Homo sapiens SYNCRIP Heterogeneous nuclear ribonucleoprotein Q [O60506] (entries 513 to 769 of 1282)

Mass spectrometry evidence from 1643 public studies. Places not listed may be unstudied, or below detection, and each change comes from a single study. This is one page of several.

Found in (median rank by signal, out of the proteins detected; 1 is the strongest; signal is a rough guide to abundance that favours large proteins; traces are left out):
skin organoid epidermis  #440 of 7100 (1 study)
CFPAC-1 cells  #250 of 2200 (2 studies, 220 to 280)
Panc 10.05 cells  #390 of 5500 (1 study)
NB1 cells  #490 of 8300 (2 studies, 400 to 570)
HCT-15 cells  #410 of 5900 (2 studies, 200 to 620)
thyroid gland  #340 of 4000 (3 studies, 220 to 440)
CD4+CCR6+ T cells  #380 of 5000 (1 study)
AGS cells  #390 of 5300 (3 studies, 180 to 410)
EBC-1 cells  #380 of 5000 (2 studies, 230 to 540)
pancreatic tumor  #390 of 5100 (4 studies, 280 to 740)
A549-ACE2 cells (Homo sapiens with Severe acute respiratory syndrome-related coronavirus)  #410 of 5700 (1 study)
aortic endothelial cells  #430 of 6100 (2 studies, 300 to 550)
dermal fibroblasts  #400 of 5300 (10 studies, middle half 350 to 440)
iPSC-derived cardiomyocytes  #370 of 4600 (8 studies, middle half 290 to 610)
cytotrophoblast progenitor cells  #300 of 2900 (1 study)
Huh7 xenograft tumor (Homo sapiens with Mus musculus)  #360 of 4400 (1 study)
HFE145 cells  #270 of 2400 (1 study)
bronchial epithelial cells  #340 of 3700 (3 studies, 240 to 350)
SNU-423 cells  #450 of 6600 (1 study)
mesangial cells  #460 of 6800 (1 study)
prostate tumor xenograft  #220 of 1500 (1 study)
pancreatic cancer cell lines  #330 of 3500 (1 study)
liver metastasis  #470 of 7000 (1 study)
Hep3B2.1-7 cells  #460 of 6600 (1 study)
iPSC-derived cortical neurons  #420 of 5500 (2 studies, 240 to 590)
jejunal enteroids  #460 of 6700 (1 study)
epidermis of skin equivalent  #340 of 3700 (1 study)
MCF7-TR cells  #200 of 1300 (1 study)
leukemic stem/progenitor cells  #500 of 7800 (1 study)
H9 embryonic stem cells  #380 of 4600 (1 study)
colorectal adenoma  #410 of 5200 (2 studies, 170 to 650)
fibroblasts (Homo sapiens with Human betaherpesvirus 5)  #470 of 6900 (1 study)
triple-negative breast cancer cells  #270 of 2300 (1 study)
pancreatic ductal adenocarcinoma cells  #220 of 1400 (1 study)
cartilage chondrocytes  #320 of 3100 (1 study)
brain endothelial cells  #540 of 8500 (1 study)
SK-MEL-28 cells  #490 of 7000 (2 studies, 290 to 680)
myoblasts  #300 of 2700 (2 studies, 240 to 370)
HFF-1 cells  #400 of 4700 (4 studies, 280 to 600)
SUP-T1 cells  #300 of 2700 (2 studies, 160 to 450)
myotubes  #300 of 2500 (3 studies, 270 to 470)
T24 cells  #320 of 3000 (3 studies, 200 to 850)
MUTZ-3 cells  #380 of 4200 (1 study)
low-density neutrophils  #340 of 3200 (1 study)
HEK293T cells (Homo sapiens with Human immunodeficiency virus 1)  #180 of 890 (1 study)
NBL-S cells  #370 of 3900 (1 study)
cortical neurons  #280 of 2200 (1 study)
bone marrow stromal cells  #320 of 2800 (2 studies, 130 to 510)
medulloblastoma tumor  #540 of 8300 (1 study)
ovarian tumor  #520 of 7300 (3 studies, 460 to 720)
PANC-1 and stellate cell co-culture  #280 of 2200 (1 study)
kidney endothelial cells  #560 of 8500 (1 study)
colon organoids  #350 of 3300 (3 studies, 260 to 360)
pancreatic stellate cells  #320 of 2600 (2 studies, 180 to 440)
HCC1937 cells  #390 of 4100 (1 study)
LN-229 cells  #270 of 2000 (2 studies, 130 to 420)
HaCaT cells  #300 of 2300 (10 studies, middle half 200 to 350)
peripheral blood mononuclear cells  #480 of 5900 (5 studies, 110 to 1200)
chorionic villi  #240 of 1500 (1 study)
podocytes  #320 of 2700 (2 studies, 240 to 400)
naive T cells  #460 of 5400 (1 study)
infected red blood cells (Plasmodium falciparum with Homo sapiens)  #270 of 1900 (1 study)
spleen  #360 of 3200 (1 study)
NCM460 cells  #230 of 1300 (1 study)
lymph node  #280 of 2000 (1 study)
high-grade glioma  #370 of 3500 (2 studies, 170 to 570)
dentate gyrus  #440 of 4900 (1 study)
glioblastoma tumor  #360 of 3100 (1 study)
peripheral blood leukocytes  #400 of 4100 (1 study)
lung endothelial cells  #590 of 8500 (1 study)
epithelial cells  #340 of 2900 (1 study)
endothelial colony forming cells  #580 of 8300 (1 study)
adipose tissue mast cells  #350 of 3000 (1 study)
RT-112 cells  #320 of 2600 (2 studies, 160 to 490)
monocytes  #350 of 2900 (4 studies, 220 to 1200)
Huh7 cells (Homo sapiens with Zika virus)  #270 of 1800 (1 study)
HCC38 cells  #200 of 960 (1 study)
lung tumor  #450 of 4700 (5 studies, 200 to 630)
brain microvascular endothelial cells  #450 of 4900 (5 studies, 240 to 600)
ovarian carcinoma  #440 of 4400 (1 study)
H292 cells  #270 of 1700 (1 study)
retina  #420 of 4100 (2 studies, 350 to 490)
monocytes (Homo sapiens with Zika virus)  #350 of 2800 (1 study)
glomeruli  #410 of 3800 (2 studies, 320 to 500)
skin mast cells  #360 of 2900 (1 study)
liver endothelial cells  #610 of 8400 (1 study)
HMEC-1 cells  #390 of 3300 (1 study)
DU145 cells  #530 of 6200 (2 studies, 340 to 720)
decidua  #290 of 1900 (1 study)
UPMM2 cells  #370 of 3000 (1 study)
gingival fibroblasts (Homo sapiens with Human alphaherpesvirus 1)  #490 of 5200 (1 study)
tonsil  #400 of 3600 (2 studies, 380 to 430)
CD8+ T cell clones  #360 of 2800 (1 study)
monocyte-derived macrophages  #450 of 4300 (9 studies, middle half 290 to 620)
cardiac endothelial cells  #630 of 8400 (1 study)
T cells  #420 of 3700 (7 studies, 67 to 1200)
chronic lymphocytic leukemia cells  #430 of 3800 (3 studies, 350 to 600)
Huh7 cells (Homo sapiens with Poliovirus)  #300 of 1800 (1 study)
KURAMOCHI cells  #500 of 5100 (1 study)
memory T cells  #520 of 5500 (1 study)
breast tumor  #400 of 3200 (9 studies, middle half 330 to 470)
craniopharyngioma  #430 of 3600 (1 study)
air-liquid interface bronchial epithelial cultures (Homo sapiens with Rhinovirus C)  #310 of 1900 (1 study)
SK-N-BE(2) cells  #580 of 6600 (2 studies, 220 to 940)
lung  #400 of 3100 (9 studies, middle half 270 to 770)
alveolar type 2 epithelial cells  #370 of 2600 (1 study)
trophoblast stem cells  #520 of 5200 (2 studies, 240 to 800)
CuFi-5 cells  #440 of 3700 (1 study)
upper respiratory tract swabs (Homo sapiens with Severe acute respiratory syndrome coronavirus 2)  #250 of 1200 (1 study)
intestinal organoid monolayers (Homo sapiens with microbial community)  #580 of 6300 (1 study)
melanoma tumor  #380 of 2700 (1 study)
pancreatic tumor stroma  #320 of 1900 (1 study)
iPSC-derived cardioids  #500 of 4600 (1 study)
circulating osteoprogenitor cells  #390 of 2900 (1 study)
articular chondrocytes  #460 of 4000 (2 studies, 360 to 570)
macrophages  #440 of 3600 (2 studies, 400 to 480)
exocrine pancreas  #560 of 5800 (2 studies, 540 to 580)
epidermal keratinocytes  #400 of 2900 (3 studies, 73 to 730)
cardiac organoids  #530 of 5200 (2 studies, 460 to 610)
blood outgrowth endothelial cells  #680 of 8300 (1 study)
bone marrow reticulocytes  #310 of 1700 (1 study)
NUGC-4 cells  #360 of 2300 (1 study)
esophageal epithelium  #380 of 2500 (1 study)
midbrain organoids  #500 of 4400 (2 studies, 210 to 800)
Caco-2 cells  #510 of 4500 (7 studies, 130 to 1700)
prostate  #390 of 2500 (4 studies, 380 to 1100)
Caki-1 cells  #370 of 2200 (3 studies, 140 to 1400)
iPSC-derived midbrain dopaminergic neurons  #650 of 6800 (2 studies, 510 to 780)
cultured adipocytes  #610 of 6000 (1 study)
C3A cells  #460 of 3400 (1 study)
IMR-90 cells  #680 of 7500 (1 study)
OVSAHO cells  #560 of 5000 (1 study)
brainstem organoids  #440 of 3000 (1 study)
outer foreskin  #200 of 600 (1 study)
OSU-CLL cells  #230 of 840 (1 study)
microglia  #690 of 7200 (1 study)
thyroid  #360 of 1900 (3 studies, 280 to 590)
MKN45 cells  #400 of 2400 (1 study)
paraganglioma  #480 of 3500 (1 study)
JeKo-1 cells  #610 of 5500 (1 study)
melanoma  #700 of 7300 (3 studies, 250 to 1100)
pancreas  #490 of 3600 (6 studies, 290 to 880)
infrarenal aorta  #400 of 2300 (1 study)
QH cells  #490 of 3500 (1 study)
tumor interstitial fluid  #310 of 1400 (2 studies, 250 to 370)
synovial membrane  #690 of 7000 (1 study)
ileum  #490 of 3500 (1 study)
bile duct  #440 of 2800 (2 studies, 280 to 590)
umbilical cord blood  #390 of 2200 (1 study)
differentiated SH-SY5Y cells  #300 of 1300 (1 study)
inner foreskin  #200 of 580 (1 study)
Huh7 cells (Homo sapiens with Dengue virus)  #360 of 1800 (1 study)
stem cell-derived cardiomyocyte aggregates  #530 of 4000 (1 study)
SNU-475 cells  #270 of 1000 (1 study)
Purkinje cells  #500 of 3400 (1 study)
skin  #480 of 3200 (12 studies, middle half 340 to 600)
iPSC-derived macrophages  #580 of 4500 (4 studies, 280 to 730)
telencephalic organoids  #670 of 5900 (1 study)
3D bone model  #510 of 3300 (1 study)
colon mucosa  #540 of 3700 (4 studies, 480 to 610)
hippocampal graft (Homo sapiens with Mus musculus)  #780 of 7600 (1 study)
CHME3 cells  #550 of 3800 (1 study)
iPSC-derived microglia  #620 of 4800 (4 studies, 100 to 730)
skin-derived mast cells  #570 of 4100 (1 study)
colorectal tumor  #570 of 4000 (5 studies, 220 to 620)
MDA-MB-415 cells  #570 of 4000 (1 study)
iPSC-derived skeletal muscle cells  #310 of 1200 (1 study)
amnion  #420 of 2100 (1 study)
pancreatic islets  #630 of 4700 (3 studies, 180 to 740)
transplanted colon organoids  #630 of 4700 (1 study)
gingival crevicular fluid (Homo sapiens with microbial community)  #460 of 2500 (1 study)
bone marrow leukemic blasts  #430 of 2200 (1 study)
prostate cancer organoids  #780 of 7100 (1 study)
HFF cells infected with parasites (Toxoplasma gondii with Homo sapiens)  #590 of 4000 (1 study)
differentiated neurons  #530 of 3200 (1 study)
epidermis  #430 of 2100 (4 studies, 270 to 1400)
amniotic fluid cells  #490 of 2700 (1 study)
HFF-1 cells (Homo sapiens with Monkeypox virus)  #520 of 3000 (1 study)
hepatocyte spheroids  #530 of 3200 (3 studies, 520 to 770)
blood neutrophils  #560 of 3500 (10 studies, middle half 490 to 840)
jejunal mucosa  #760 of 6400 (1 study)
coronary artery  #280 of 880 (1 study)
muscle-tendon tissue  #530 of 3000 (1 study)
OMM2.3 cells  #560 of 3300 (1 study)
anus  #490 of 2600 (1 study)
adipocytes  #590 of 3700 (2 studies, 340 to 850)
liver spheroids  #600 of 3700 (2 studies, 550 to 640)
right atrium  #710 of 5200 (2 studies, 670 to 750)
articular cartilage  #610 of 3800 (2 studies, 290 to 930)
iPSC-derived neural stem cells  #380 of 1500 (1 study)
left atrium  #720 of 5300 (1 study)
breast  #480 of 2300 (6 studies, 150 to 550)
kidney tubulointerstitium  #820 of 6800 (1 study)
medial ganglionic eminence  #280 of 760 (1 study)
lateral ganglionic eminence  #280 of 770 (1 study)
iPSC-derived neural stem cells (Homo sapiens with Dengue virus)  #390 of 1500 (1 study)
testicular peritubular cells  #520 of 2600 (2 studies, 280 to 750)
placenta  #410 of 1600 (3 studies, 380 to 550)
gingival epithelial cells  #340 of 1100 (1 study)
striatum  #300 of 840 (1 study)
gingiva  #390 of 1400 (1 study)
endometrial stromal cells  #360 of 1300 (1 study)
colon  #680 of 4300 (9 studies, middle half 470 to 680)
iPSC-derived neural stem cells (Homo sapiens with Zika virus)  #400 of 1500 (1 study)
intrahepatic cholangiocarcinoma cell lines  #540 of 2700 (1 study)
MDA-MB-231-LM2 cells  #780 of 5600 (1 study)
stratum corneum  #620 of 3500 (1 study)
aortic valve  #650 of 3800 (1 study)
lung alveoli  #430 of 1700 (1 study)
lymph node perfusate  #410 of 1500 (1 study)
metastatic tumor  #490 of 2100 (1 study)
frontal cortex  #640 of 3500 (6 studies, 510 to 1200)
lung adenocarcinoma  #750 of 4800 (2 studies, 240 to 1300)
rectal cancer  #710 of 4000 (1 study)
nasal epithelium ALI culture (Homo sapiens with Severe acute respiratory syndrome coronavirus 2)  #740 of 4300 (1 study)
liver  #770 of 4700 (21 studies, middle half 580 to 940)
HEK293A cells  #750 of 4400 (1 study)
epithelium overlying fibroblastic foci  #570 of 2500 (1 study)
hepatocytes  #680 of 3500 (7 studies, 530 to 1200)
hCMEC/D3 cells  #840 of 5500 (2 studies, 190 to 1500)
urinary bladder  #630 of 3100 (2 studies, 560 to 710)
exocrine pancreas parenchyma  #570 of 2500 (1 study)
pelvis  #850 of 5400 (1 study)
monocyte-derived mature dendritic cells  #720 of 3900 (1 study)
honeycomb cyst airway  #690 of 3500 (1 study)
adrenal gland  #920 of 6300 (3 studies, 520 to 990)
mature scar  #440 of 1400 (1 study)
CD4+ CAR-T cells  #830 of 5100 (1 study)
trigeminal ganglion  #560 of 2300 (1 study)
vertebra  #880 of 5700 (1 study)
colon goblet cells  #970 of 6800 (1 study)
AML blasts  #890 of 5800 (2 studies, 230 to 1600)
2-cell embryo  #930 of 6100 (1 study)
brain  #810 of 4700 (5 studies, 340 to 1300)
germinal vesicle oocytes  #930 of 6000 (1 study)
small airway  #610 of 2600 (1 study)
nasal epithelium ALI culture  #790 of 4300 (1 study)
occipital cortex  #750 of 3800 (1 study)
visceral adipose tissue  #570 of 2300 (3 studies, 440 to 660)
ovary  #730 of 3600 (2 studies, 700 to 760)
seminal vesicle  #520 of 1800 (1 study)
dorsal subventricular zone  #340 of 770 (1 study)
menstrual blood-derived mesenchymal stem cells  #440 of 1300 (1 study)
monocyte-derived mature dendritic cells (Homo sapiens with Human alphaherpesvirus 2)  #780 of 3900 (1 study)
embryo  #430 of 1200 (1 study)
neutrophils  #700 of 3100 (4 studies, 310 to 920)
fibroblastic foci  #560 of 2000 (2 studies, 410 to 720)
monocyte-derived mature dendritic cells (Homo sapiens with Human alphaherpesvirus 1)  #790 of 3900 (1 study)
limbal epithelial stem cells  #820 of 4100 (1 study)
cardiac microtissue  #740 of 3300 (1 study)
thoracic aorta  #1100 of 6800 (1 study)
jejunal enterocytes  #1000 of 6200 (1 study)
nasal mucosa  #640 of 2400 (2 studies, 430 to 840)
skeletal muscle fibers  #600 of 2200 (7 studies, 390 to 1300)
diffuse intrinsic pontine glioma cells  #670 of 2600 (1 study)
cartilage  #330 of 620 (1 study)
dermis  #660 of 2500 (2 studies, 570 to 760)